# TG 18:1_20:1_24:0

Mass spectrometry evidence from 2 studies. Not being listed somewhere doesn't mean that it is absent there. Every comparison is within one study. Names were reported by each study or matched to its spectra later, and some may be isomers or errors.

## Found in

- Abram cells (Canis lupus familiaris): 1 study
- Angus cells (Canis lupus familiaris): 1 study
- C2 cells (Canis lupus familiaris): 1 study
- CMT12 cells (Canis lupus familiaris): 1 study
- CMT27 cells (Canis lupus familiaris): 1 study
- Gracie cells (Canis lupus familiaris): 1 study
- Tyler1 cells (Canis lupus familiaris): 1 study
- blood plasma (Mus musculus): 1 study